Title: bfr (Bacterioferritin), Mycolicibacterium smegmatis [A0QY79]

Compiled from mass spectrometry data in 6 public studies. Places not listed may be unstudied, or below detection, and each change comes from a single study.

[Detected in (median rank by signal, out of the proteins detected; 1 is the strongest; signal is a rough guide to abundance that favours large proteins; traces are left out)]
- cultured cells  #360 of 3200 (6 studies, 20 to 650)

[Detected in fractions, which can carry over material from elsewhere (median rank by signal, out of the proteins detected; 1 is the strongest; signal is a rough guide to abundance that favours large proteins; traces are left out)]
- cultured cells, ribosomes  #84 of 3100 (1 study)

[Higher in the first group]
- heat shock 45 °C for 3 h vs 37 °C, wild type, in Mycolicibacterium smegmatis MC2 155 cultures grown in 7H9 medium: 2.9x (n=3)